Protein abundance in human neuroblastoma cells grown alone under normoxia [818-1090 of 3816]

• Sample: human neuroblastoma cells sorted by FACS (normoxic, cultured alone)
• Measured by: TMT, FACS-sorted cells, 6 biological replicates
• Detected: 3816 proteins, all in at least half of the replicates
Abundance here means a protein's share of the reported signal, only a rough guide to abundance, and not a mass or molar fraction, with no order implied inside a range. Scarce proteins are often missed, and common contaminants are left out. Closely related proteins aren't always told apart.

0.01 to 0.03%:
ABCF2 (ATP-binding cassette sub-family F member 2) [Q9UG63]; ACAA2 (3-ketoacyl-CoA thiolase, mitochondrial) [P42765]; ACAD9 (Complex I assembly factor ACAD9, mitochondrial) [Q9H845]; ACADM (Medium-chain specific acyl-CoA dehydrogenase, mitochondrial) [P11310]; ACSL3 (Fatty acid CoA ligase Acsl3) [O95573]; ACTR2 (Actin-related protein 2) [P61160]; ACTR3 (Actin-related protein 3) [P61158]; ADK (Adenosine kinase) [P55263]; AIFM1 (Apoptosis-inducing factor 1, mitochondrial) [O95831]; AIP (AH receptor-interacting protein) [O00170]; AK1 (Adenylate kinase isoenzyme 1) [P00568]; AKR1A1 (Aldo-keto reductase family 1 member A1) [P14550]; AKR1C3 (Aldo-keto reductase family 1 member C3) [P42330]; ALDH9A1 (4-trimethylaminobutyraldehyde dehydrogenase) [P49189]; ANXA11 (Annexin A11) [P50995]; ANXA7 (Annexin A7) [P20073]; AP1M1 (AP-1 complex subunit mu-1) [Q9BXS5]; APMAP (Adipocyte plasma membrane-associated protein) [Q9HDC9]; ARGLU1 (Arginine and glutamate-rich protein 1) [Q9NWB6]; ARID1A (AT-rich interactive domain-containing protein 1A) [O14497]; ARPC1A (Actin-related protein 2/3 complex subunit 1A) [Q92747]; ARPC2 (Actin-related protein 2/3 complex subunit 2) [O15144]; ARPC5 (Actin-related protein 2/3 complex subunit 5) [O15511]; ASH2L (Set1/Ash2 histone methyltransferase complex subunit ASH2) [Q9UBL3]; ASPH (Aspartyl/asparaginyl beta-hydroxylase) [Q12797]; ASS1 (Argininosuccinate synthase) [P00966]; ATL2 (Atlastin-2) [Q8NHH9].
ATL3 (Atlastin-3) [Q6DD88]; ATP5F1C (ATP synthase F(1) complex subunit gamma, mitochondrial) [P36542]; ATP5PD (ATP synthase peripheral stalk subunit d, mitochondrial) [O75947]; ATP5PF (ATP synthase peripheral stalk subunit F6, mitochondrial) [P18859]; ATXN10 (Ataxin-10) [Q9UBB4]; BAG6 (Large proline-rich protein BAG6) [P46379]; BCAT1 (Branched-chain-amino-acid aminotransferase, cytosolic) [P54687]; BCCIP (BRCA2 and CDKN1A-interacting protein) [Q9P287]; BLVRA (Biliverdin reductase A) [P53004]; BOLA2 (BolA-like protein 2) [Q9H3K6]; BOP1 (Ribosome biogenesis protein BOP1) [Q14137]; C1QBP (Complement component 1 Q subcomponent-binding protein, mitochondrial) [Q07021]; CBS (Cystathionine beta-synthase) [P35520]; CBX1 (Chromobox protein homolog 1) [P83916]; CCAR1 (Cell division cycle and apoptosis regulator protein 1) [Q8IX12]; CDC5L (Cell division cycle 5-like protein) [Q99459]; CEBPZ (CCAAT/enhancer-binding protein zeta) [Q03701]; CFL2 (Cofilin-2) [Q9Y281]; CHCHD3 (MICOS complex subunit MIC19) [Q9NX63]; CIAPIN1 (Anamorsin) [Q6FI81]; CKMT1A (Creatine kinase U-type, mitochondrial) [P12532]; CLINT1 (Clathrin interactor 1) [Q14677]; CNP (2',3'-cyclic-nucleotide 3'-phosphodiesterase) [P09543]; COPE (Coatomer subunit epsilon) [O14579]; COPS2 (COP9 signalosome complex subunit 2) [P61201]; COPS3 (COP9 signalosome complex subunit 3) [Q9UNS2]; COPZ1 (Coatomer subunit zeta-1) [P61923].
CORO7 (Coronin-7) [P57737]; CPSF7 (Cleavage and polyadenylation specificity factor subunit 7) [Q8N684]; CSNK2A1/CSNK2A3 (Casein kinase II subunit alpha) [P68400]; CSTF2 (Cleavage stimulation factor subunit 2) [P33240]; CUL5 (Cullin-5) [Q93034]; CYB5R3 (NADH-cytochrome b5 reductase 3) [P00387]; CYC1 (Cytochrome c1, heme protein, mitochondrial) [P08574]; CYRIB (CYFIP-related Rac1 interactor B) [Q9NUQ9]; DCPS (m7GpppX diphosphatase) [Q96C86]; DDAH2 (Putative hydrolase DDAH2) [O95865]; DDX10 (Probable ATP-dependent RNA helicase DDX10) [Q13206]; DDX24 (ATP-dependent RNA helicase DDX24) [Q9GZR7]; DDX42 (ATP-dependent RNA helicase DDX42) [Q86XP3]; DHX36 (ATP-dependent DNA/RNA helicase DHX36) [Q9H2U1]; DIAPH1 (Protein diaphanous homolog 1) [O60610]; DLST (Dihydrolipoyllysine-residue succinyltransferase component of 2-oxoglutarate dehydrogenase complex, mitochondrial) [P36957]; DNAJC9 (DnaJ homolog subfamily C member 9) [Q8WXX5]; DOCK4 (Dedicator of cytokinesis protein 4) [Q8N1I0]; DPP3 (Dipeptidyl peptidase 3) [Q9NY33]; DRG1 (Developmentally-regulated GTP-binding protein 1) [Q9Y295]; DSTN (Destrin) [P60981]; DYNC1LI1 (Cytoplasmic dynein 1 light intermediate chain 1) [Q9Y6G9]; EBNA1BP2 (Probable rRNA-processing protein EBP2) [Q99848]; ECHS1 (Enoyl-CoA hydratase, mitochondrial) [P30084]; EIF1AX/EIF1AY (Eukaryotic translation initiation factor 1A, X-chromosomal) [P47813]; EIF3M (Eukaryotic translation initiation factor 3 subunit M) [Q7L2H7]; ERP44 (Endoplasmic reticulum resident protein 44) [Q9BS26].
ESD (S-formylglutathione hydrolase) [P10768]; ESYT1 (Extended synaptotagmin-1) [Q9BSJ8]; FAM107B (Protein FAM107B) [Q9H098]; G3BP2 (Ras GTPase-activating protein-binding protein 2) [Q9UN86]; GEMIN5 (Gem-associated protein 5) [Q8TEQ6]; GFPT1 (Glutamine--fructose-6-phosphate aminotransferase [isomerizing] 1) [Q06210]; GIGYF2 (GRB10-interacting GYF protein 2) [Q6Y7W6]; GLOD4 (Glyoxalase domain-containing protein 4) [Q9HC38]; GNPDA1 (Glucosamine-6-phosphate deaminase 1) [P46926]; GOLIM4 (Golgi integral membrane protein 4) [O00461]; GRB2 (Growth factor receptor-bound protein 2) [P62993]; GRPEL1 (GrpE protein homolog 1, mitochondrial) [Q9HAV7]; GSTM2 (Glutathione S-transferase Mu 2) [P28161]; GTF3C4 (General transcription factor 3C polypeptide 4) [Q9UKN8]; H1-10 (Histone H1.10) [Q92522]; H2AZ2/H2AZ1 (Histone H2A.V) [Q71UI9]; H2BC21/H2BC3/H2BC17/… (Histone H2B type 2-E) [Q16778]; HAT1 (Histone acetyltransferase type B catalytic subunit) [O14929]; HEATR1 (HEAT repeat-containing protein 1) [Q9H583]; HGS (Hepatocyte growth factor-regulated tyrosine kinase substrate) [O14964]; HMGA1 (High mobility group protein HMG-I/HMG-Y) [P17096]; HMGB3 (High mobility group protein B3) [O15347]; HMGCS1 (Hydroxymethylglutaryl-CoA synthase, cytoplasmic) [Q01581]; HMOX1 (Heme oxygenase 1) [P09601]; HSD17B11 (Estradiol 17-beta-dehydrogenase 11) [Q8NBQ5]; HSD17B4 (Peroxisomal multifunctional enzyme type 2) [P51659]; HSP90AB2P (Putative heat shock protein HSP 90-beta 2) [Q58FF8].
HUWE1 (E3 ubiquitin-protein ligase HUWE1) [Q7Z6Z7]; IARS2 (Isoleucine--tRNA ligase, mitochondrial) [Q9NSE4]; IGF2BP3 (Insulin-like growth factor 2 mRNA-binding protein 3) [O00425]; IGF2R (Cation-independent mannose-6-phosphate receptor) [P11717]; ILVBL (2-hydroxyacyl-CoA lyase 2) [A1L0T0]; ITPA (Inosine triphosphate pyrophosphatase) [Q9BY32]; JUP (Junction plakoglobin) [P14923]; LAMB1 (Laminin subunit beta-1) [P07942]; LASP1 (LIM and SH3 domain protein 1) [Q14847]; LIMD2 (LIM domain-containing protein 2) [Q9BT23]; LMAN2 (Vesicular integral-membrane protein VIP36) [Q12907]; LRRC40 (Leucine-rich repeat-containing protein 40) [Q9H9A6]; LRRC47 (Leucine-rich repeat-containing protein 47) [Q8N1G4]; MACF1 (Microtubule-actin cross-linking factor 1, isoforms 1/2/3/4/5) [Q9UPN3]; MAP1A (Microtubule-associated protein 1A) [P78559]; MAP1LC3B/MAP1LC3B2 (Microtubule-associated protein 1 light chain 3 beta) [Q9GZQ8]; MAPT (Microtubule-associated protein tau) [P10636]; MAT2B (Methionine adenosyltransferase 2 subunit beta) [Q9NZL9]; MCMBP (Mini-chromosome maintenance complex-binding protein) [Q9BTE3]; MDC1 (Mediator of DNA damage checkpoint protein 1) [Q14676]; MESD (LRP chaperone MESD) [Q14696]; METAP2 (Methionine aminopeptidase 2) [P50579]; MRE11 (Double-strand break repair protein MRE11) [P49959]; MRPL12 (Large ribosomal subunit protein bL12m) [P52815]; MTDH (Protein LYRIC) [Q86UE4]; MTPN (Myotrophin) [P58546]; MYL12B (Myosin regulatory light chain 12B) [O14950].
NANS (N-acetylneuraminate-9-phosphate synthase) [Q9NR45]; NAP1L4 (Nucleosome assembly protein 1-like 4) [Q99733]; NAPA (Alpha-soluble NSF attachment protein) [P54920]; NARS1 (Asparagine--tRNA ligase, cytoplasmic) [O43776]; NCAM1 (Neural cell adhesion molecule 1) [P13591]; NCAPG (Condensin complex subunit 3) [Q9BPX3]; NCKAP1 (Nck-associated protein 1) [Q9Y2A7]; NDUFA6 (NADH dehydrogenase [ubiquinone] 1 alpha subcomplex subunit 6) [P56556]; NEFH (Neurofilament heavy polypeptide) [P12036]; NIPSNAP1 (Protein NipSnap homolog 1) [Q9BPW8]; NOP16 (Nucleolar protein 16) [Q9Y3C1]; NPLOC4 (Nuclear protein localization protein 4 homolog) [Q8TAT6]; NQO1 (NAD(P)H dehydrogenase [quinone] 1) [P15559]; NUDCD1 (NudC domain-containing protein 1) [Q96RS6]; NUDT21 (Cleavage and polyadenylation specificity factor subunit 5) [O43809]; NUDT5 (ADP-sugar pyrophosphatase) [Q9UKK9]; NUP107 (Nuclear pore complex protein Nup107) [P57740]; NUP133 (Nuclear pore complex protein Nup133) [Q8WUM0]; OAT (Ornithine aminotransferase, mitochondrial) [P04181]; OCIAD1 (OCIA domain-containing protein 1) [Q9NX40]; PAFAH1B3 (Platelet-activating factor acetylhydrolase IB subunit alpha1) [Q15102]; PBK (Lymphokine-activated killer T-cell-originated protein kinase) [Q96KB5]; PDCD4 (Programmed cell death protein 4) [Q53EL6]; PDHA1 (Pyruvate dehydrogenase E1 component subunit alpha, somatic form, mitochondrial) [P08559]; PES1 (Pescadillo homolog) [O00541]; PFAS (Phosphoribosylformylglycinamidine synthase) [O15067]; PFDN5 (Prefoldin subunit 5) [Q99471].
PFDN6 (Prefoldin subunit 6) [O15212]; PGAM5 (Serine/threonine-protein phosphatase PGAM5, mitochondrial) [Q96HS1]; PHF6 (PHD finger protein 6) [Q8IWS0]; PHYHIPL (Phytanoyl-CoA hydroxylase-interacting protein-like) [Q96FC7]; PLIN3 (Perilipin-3) [O60664]; PLPBP (Pyridoxal phosphate homeostasis protein) [O94903]; POLDIP3 (Polymerase delta-interacting protein 3) [Q9BY77]; POP1 (Ribonucleases P/MRP protein subunit POP1) [Q99575]; PPME1 (Protein phosphatase methylesterase 1) [Q9Y570]; PPP3CA (Protein phosphatase 3 catalytic subunit alpha) [Q08209]; PRDX4 (Peroxiredoxin-4) [Q13162]; PRDX5 (Peroxiredoxin-5, mitochondrial) [P30044]; PSAP (Prosaposin) [P07602]; PSAT1 (Phosphoserine aminotransferase) [Q9Y617]; PSMA1 (Proteasome subunit alpha type-1) [P25786]; PSMA4 (Proteasome subunit alpha type-4) [P25789]; PSMA5 (Proteasome subunit alpha type-5) [P28066]; PSMA7 (Proteasome subunit alpha type-7) [O14818]; PSMB5 (Proteasome subunit beta type-5) [P28074]; PSMD7 (26S proteasome non-ATPase regulatory subunit 7) [P51665]; PSME2 (Proteasome activator complex subunit 2) [Q9UL46]; PSME3 (Proteasome activator complex subunit 3) [P61289]; PTK7 (Inactive tyrosine-protein kinase 7) [Q13308]; QDPR (Dihydropteridine reductase) [P09417]; RAB11B (Ras-related protein Rab-11B) [Q15907]; RAB5C (Ras-related protein Rab-5C) [P51148]; RAE1 (mRNA export factor RAE1) [P78406].
RANBP3 (Ran-binding protein 3) [Q9H6Z4]; RAP1A (Ras-related protein Rap-1A) [P62834]; RAP1GDS1 (Rap1 GTPase-GDP dissociation stimulator 1) [P52306]; RBM12 (RNA-binding protein 12) [Q9NTZ6]; RBM3 (RNA-binding protein 3) [P98179]; RBM8A (RNA-binding protein 8A) [Q9Y5S9]; RCC1 (Regulator of chromosome condensation) [P18754]; RCN2 (Reticulocalbin-2) [Q14257]; RHEB (GTP-binding protein Rheb) [Q15382]; RIF1 (Telomere-associated protein RIF1) [Q5UIP0]; RNF40 (E3 ubiquitin-protein ligase BRE1B) [O75150]; RPL34 (Large ribosomal subunit protein eL34) [P49207]; RPL36 (Large ribosomal subunit protein eL36) [Q9Y3U8]; RPL36A (Large ribosomal subunit protein eL42) [P83881]; RPL37A (Large ribosomal subunit protein eL43) [P61513]; RPL38 (Large ribosomal subunit protein eL38) [P63173]; RPLP1 (Large ribosomal subunit protein P1) [P05386]; RPS24 (Small ribosomal subunit protein eS24) [P62847]; RPS26/RPS26P11 (Small ribosomal subunit protein eS26) [P62854]; RPS27A/UBB/UBC (Ubiquitin-ribosomal protein eS31 fusion protein) [P62979]; RRM2 (Ribonucleoside-diphosphate reductase subunit M2) [P31350]; RRP12 (RRP12-like protein) [Q5JTH9]; RSF1 (Remodeling and spacing factor 1) [Q96T23]; RTN4 (Reticulon-4) [Q9NQC3]; S100A11 (Protein S100-A11) [P31949]; SAFB2 (Scaffold attachment factor B2) [Q14151]; SAMM50 (Sorting and assembly machinery component 50 homolog) [Q9Y512].
SAP18 (Histone deacetylase complex subunit SAP18) [O00422]; SAR1A (Small COPII coat GTPase SAR1A) [Q9NR31]; SART1 (U4/U6.U5 tri-snRNP-associated protein 1) [O43290]; SBDS (Ribosome maturation protein SBDS) [Q9Y3A5]; SCARB2 (Lysosome membrane protein 2) [Q14108]; SCGN (Secretagogin) [O76038]; SEC23A (Protein transport protein Sec23A) [Q15436]; SEC61A1 (Protein transport protein Sec61 subunit alpha isoform 1) [P61619]; SF1 (Splicing factor 1) [Q15637]; SLK (STE20-like serine/threonine-protein kinase) [Q9H2G2]; SMAP (Small acidic protein) [O00193]; SMARCC2 (SWI/SNF complex subunit SMARCC2) [Q8TAQ2]; SNRNP40 (U5 small nuclear ribonucleoprotein 40 kDa protein) [Q96DI7]; SNRPD3 (Small nuclear ribonucleoprotein Sm D3) [P62318]; SON (Protein SON) [P18583]; SPAG9 (C-Jun-amino-terminal kinase-interacting protein 4) [O60271]; SRP14 (Signal recognition particle 14 kDa protein) [P37108]; SRP54 (Signal recognition particle subunit SRP54) [P61011]; SRPRB (Signal recognition particle receptor subunit beta) [Q9Y5M8]; STAG2 (Cohesin subunit SA-2) [Q8N3U4]; STOML2 (Stomatin-like protein 2, mitochondrial) [Q9UJZ1]; SUCLG1 (Succinate--CoA ligase [ADP/GDP-forming] subunit alpha, mitochondrial) [P53597]; SUMO1 (Small ubiquitin-related modifier 1) [P63165]; SUMO2 (Small ubiquitin-related modifier 2) [P61956]; TAX1BP1 (Tax1-binding protein 1) [Q86VP1]; TBL3 (Transducin beta-like protein 3) [Q12788]; TFAM (Transcription factor A, mitochondrial) [Q00059].
TIMM44 (Mitochondrial import inner membrane translocase subunit TIM44) [O43615]; TM9SF3 (Transmembrane 9 superfamily member 3) [Q9HD45]; TMED10 (Transmembrane emp24 domain-containing protein 10) [P49755]; TMX1 (Thioredoxin-related transmembrane protein 1) [Q9H3N1]; TP53BP1 (TP53-binding protein 1) [Q12888]; TRIP13 (Pachytene checkpoint protein 2 homolog) [Q15645]; TSN (Translin) [Q15631]; U2AF1 (Splicing factor U2AF 35 kDa subunit) [Q01081]; UBE2M (NEDD8-conjugating enzyme Ubc12) [P61081]; UBE2O ((E3-independent) E2 ubiquitin-conjugating enzyme) [Q9C0C9]; UBR4 (E3 ubiquitin-protein ligase UBR4) [Q5T4S7]; UFD1 (Ubiquitin recognition factor in ER-associated degradation protein 1) [Q92890]; UGP2 (UTP--glucose-1-phosphate uridylyltransferase) [Q16851]; UQCRC2 (Cytochrome b-c1 complex subunit 2, mitochondrial) [P22695]; UQCRFS1/UQCRFS1P1 (Cytochrome b-c1 complex subunit Rieske, mitochondrial) [P47985]; USO1 (General vesicular transport factor p115) [O60763]; USP14 (Ubiquitin carboxyl-terminal hydrolase 14) [P54578]; VAPA (Vesicle-associated membrane protein-associated protein A) [Q9P0L0]; VPS29 (Vacuolar protein sorting-associated protein 29) [Q9UBQ0]; WBP11 (WW domain-binding protein 11) [Q9Y2W2]; WDR3 (WD repeat-containing protein 3) [Q9UNX4]; WDR43 (WD repeat-containing protein 43) [Q15061]; WDR75 (WD repeat-containing protein 75) [Q8IWA0]; WDR82 (WD repeat-containing protein 82) [Q6UXN9]; XAB2 (Pre-mRNA-splicing factor SYF1) [Q9HCS7]; XPO5 (Exportin-5) [Q9HAV4]; XPO7 (Exportin-7) [Q9UIA9].
ZC3HAV1 (Zinc finger CCCH-type antiviral protein 1) [Q7Z2W4]; ZNF326 (DBIRD complex subunit ZNF326) [Q5BKZ1]; ZYX (Zyxin) [Q15942].